Title: ARHGAP11B, Rho GTPase activating protein 11B, Gallus gallus [A0A8V0ZDX3]

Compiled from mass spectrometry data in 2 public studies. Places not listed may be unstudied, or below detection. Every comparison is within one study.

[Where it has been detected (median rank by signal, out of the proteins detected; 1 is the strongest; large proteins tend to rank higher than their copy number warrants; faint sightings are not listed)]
* DT40 cells — rank 2300 of 4100 (1 study)
* chondrogenic micromass culture — rank 3900 of 5900 (1 study)

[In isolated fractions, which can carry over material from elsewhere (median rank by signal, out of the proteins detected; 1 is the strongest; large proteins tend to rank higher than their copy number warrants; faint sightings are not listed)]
* DT40 cells, chromatin — rank 1300 of 5700 (1 study)

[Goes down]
* chondrogenic micromass cultures from chicken embryonic limb bud chondroprogenitor cells; day 15 vs day 1 of chondrogenic culture: quantified only in Day 1 (n=3)